Title: Muscleblind-like protein 1 (MBNL1), Gallus gallus

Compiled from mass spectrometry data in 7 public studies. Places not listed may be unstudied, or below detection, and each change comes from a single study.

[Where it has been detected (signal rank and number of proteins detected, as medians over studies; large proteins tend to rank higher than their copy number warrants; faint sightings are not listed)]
DF-1 cells (Gallus gallus with Infectious bursal disease virus)  #770 of 2900 (1 study)
DF-1 cells  #770 of 2800 (1 study)
liver  #1600 of 5300 (1 study)
embryonic fibroblasts  #1200 of 2300 (1 study)
bursa of Fabricius (Gallus gallus with Reticuloendotheliosis virus)  #2000 of 5600 (1 study)
chondrogenic micromass culture  #2200 of 5900 (1 study)
DT40 cells  #2100 of 5100 (2 studies, 980 to 3300)

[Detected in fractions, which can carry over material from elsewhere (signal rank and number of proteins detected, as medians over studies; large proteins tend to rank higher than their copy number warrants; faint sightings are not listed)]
DT40 cells, chromatin  #210 of 4200 (1 study)

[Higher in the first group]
chondrogenic micromass cultures from chicken embryonic limb bud chondroprogenitor cells; day 15 vs day 1 of chondrogenic culture: 3-fold (n=3)
chondrogenic micromass cultures from chicken embryonic limb bud chondroprogenitor cells; day 6 vs day 1 of chondrogenic culture: 2.2-fold (n=3)